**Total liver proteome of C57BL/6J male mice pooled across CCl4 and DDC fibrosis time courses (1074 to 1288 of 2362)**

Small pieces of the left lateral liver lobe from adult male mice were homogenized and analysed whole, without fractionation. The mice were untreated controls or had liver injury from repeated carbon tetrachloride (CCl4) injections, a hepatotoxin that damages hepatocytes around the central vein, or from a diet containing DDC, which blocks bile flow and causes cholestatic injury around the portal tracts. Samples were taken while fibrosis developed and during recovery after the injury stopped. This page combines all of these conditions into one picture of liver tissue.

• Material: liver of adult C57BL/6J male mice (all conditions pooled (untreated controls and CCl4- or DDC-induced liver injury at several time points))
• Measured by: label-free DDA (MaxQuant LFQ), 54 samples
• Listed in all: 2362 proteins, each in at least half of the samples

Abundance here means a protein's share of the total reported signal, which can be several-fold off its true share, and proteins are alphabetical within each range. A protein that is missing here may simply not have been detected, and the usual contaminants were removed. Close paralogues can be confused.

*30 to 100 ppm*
Aacs; Abca6; Abcb4; Abcb7; Abcc6; Abcf1; Acnat1; Acot12; Acp6; Acsf3; Acsl4; Acy1; Adh7; Adss2; Agpat2; Aimp2; Ambp; Anp32a; Aox1; Ap1g1; Ap1m1; Ap2a1; Apex1; Apmap; Arf5; Arf6; Arfgef2; Arhgdib.
Arl1; Arl8b; Asah1; Aspg; Atl2; Blmh; Bzw1; Ca2; Calm3/Calm2/Calm1; Ccdc47; Cd36; Cers2; Cfh; Clic4; Cmas; Col4a1; Cox5a; Cpq; Creg1; Csnk2a1; Ctsc; Ctsh; Ctss; Ctsz; Cyp2b10; Cyp3a25; Dad1; Ddx6.
Dera; Dglucy; Dhcr7; Dnajb11; Dpp7; Dst; Dynll2; Eef1a2; Eef1b; Eftud2; Ehd3; Eif2a; Eif2b5; Eif3g; Eif3i; Eif4a3; Eif4b; Eif5b; Elavl1; Enpep; Esyt1; Etnppl; F2; Fads1; Fads2; Faf2; Fkbp4; G6pdx.
Gaa; Gda; Gfm1; Gjb1; Gmppb; Gna11; Gnai3; Gpnmb; Gspt1; Gstm4; H2-D1; Hdc; Hint1; Hmgb2; Hnrnpa0; Hnrnpul1; Hnrnpul2; Hrg; Hsd17b6; Hsd17b7; Hsd3b5; Ighm; Ilvbl; Itih2; Itih4; Kctd12; Krt19; L2hgdh.
Lgals1; Lss; Matr3; Mydgf; Myh10; Myh14; Myl12b; Nat2; Ncln; Ndufa8; Ndufb10; Ndufb5; Ndufs7; Nedd4; Nmt1; Nop56; Nop58; Npepl1; Nploc4; Opa1; Oxsm; Ig alpha chain C region (P01878); Pafah1b1; Pafah2; Pctp; Pitrm1; Plaa; Plin3.
Pmpcb; Pnpo; Poldip2; Preb; Prodh2; Prpf19; Prpsap1; Prxl2a; Psmd8; Psme1; Ptges3; Ptgr2; Ptpn6; Rab10; Rbmx; Rbp1; Rbp4; Retsat; Rmdn1; Rpl36a; Rpl37a; Rplp1; Rplp2; Rps28; Rras; Rtn4; Sbds; Scd1/Scd3.
Scfd1; Sec11a; Sec23b; Septin11; Septin9; Serpina1c; Serpina1e; Set; Sf3b1; Sf3b3; Sigmar1; Slc25a42; Slc26a1; Snrnp200; Sntb1; Spcs2; Srm; Srp54; Srpra; Srprb; Srsf7; Stbd1; Stip1; Stom; Stoml2; Strap; Sts; Timm44.
Tmed2; Tmed9; Tomm70; Tra2b; Tsfm; Ttc39c; Ttn; Tubb6; U2af2; Uap1l1; Ube2v1/Ube2v2; Umps; Usp14; Usp9x; Vps26a; Vps29; Xpnpep1; Ywhaq; Zmpste24.